# Sus scrofa SLA-6 (Ig-like domain-containing protein)

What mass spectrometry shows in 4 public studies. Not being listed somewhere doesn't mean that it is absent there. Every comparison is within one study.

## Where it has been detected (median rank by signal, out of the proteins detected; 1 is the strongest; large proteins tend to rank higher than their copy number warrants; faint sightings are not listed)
endometrium	#810 of 5100 (1 study)
anterior pituitary cells	#2100 of 6400 (1 study)
lung	#2300 of 4600 (1 study)
lung	#3300 of 6100 (1 study)